PA14_26570 (Putative transcriptional regulator), Pseudomonas aeruginosa

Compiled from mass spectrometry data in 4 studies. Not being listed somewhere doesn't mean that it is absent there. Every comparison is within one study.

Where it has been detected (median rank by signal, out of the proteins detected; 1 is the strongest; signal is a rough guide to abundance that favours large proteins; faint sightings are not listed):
* pellicle biofilm	no. 810 of 1800 (1 study)
* cultured cells	no. 2100 of 3600 (2 studies, 1800 to 2400)

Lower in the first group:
* 3 h vs 1 h of growth [Pseudomonas aeruginosa PA14 liquid cultures]: 1.6-fold (n=4)